# ERG immunoprecipitation with antibody 5F12 versus isotype control in human VCaP prostate cancer cells

VCaP cells come from a prostate cancer metastasis and carry the TMPRSS2-ERG gene fusion. This fusion puts the ETS-family transcription factor ERG under the control of the androgen-responsive TMPRSS2 promoter. Endogenous ERG was pulled down from VCaP lysate with the monoclonal anti-ERG antibody 5F12, and proteins captured by a matched isotype control antibody served as background.

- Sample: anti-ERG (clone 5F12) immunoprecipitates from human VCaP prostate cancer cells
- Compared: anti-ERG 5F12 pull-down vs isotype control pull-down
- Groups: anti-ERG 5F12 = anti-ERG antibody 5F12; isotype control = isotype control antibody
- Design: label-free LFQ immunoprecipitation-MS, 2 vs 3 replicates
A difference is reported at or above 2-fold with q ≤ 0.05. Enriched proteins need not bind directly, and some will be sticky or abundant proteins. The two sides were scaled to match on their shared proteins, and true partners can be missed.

Of 369 proteins tested, 1 was enriched.

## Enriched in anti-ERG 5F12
gene_name	protein	fold	replicates_agreeing
ERG	Transcriptional regulator ERG	44x	2/2

ERG itself, the bait, dominates the enrichment, which shows the antibody captures the endogenous fusion protein.